## Kinetochore protein Nuf2 homolog (him-10) in Caenorhabditis elegans

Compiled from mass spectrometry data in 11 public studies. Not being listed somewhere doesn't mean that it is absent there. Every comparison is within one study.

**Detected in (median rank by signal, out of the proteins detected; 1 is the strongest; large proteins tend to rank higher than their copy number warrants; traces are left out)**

• embryo — rank 1200 of 1900 (1 study)
• whole body — rank 2900 of 5700 (2 studies, 2900 to 3000)
• young adult — rank 3000 of 5200 (2 studies, 2700 to 3300)
• whole organism — rank 2900 of 4500 (3 studies, 2200 to 3400)
• whole animal — rank 3500 of 6000 (1 study)

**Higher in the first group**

• day 6 vs day 0, wild type, in insoluble protein aggregates from Caenorhabditis elegans: 1.6-fold (n=3)
• day 15 vs day 1 of adulthood, wild type, in whole adult C. elegans worms: 1.9-fold (n=4)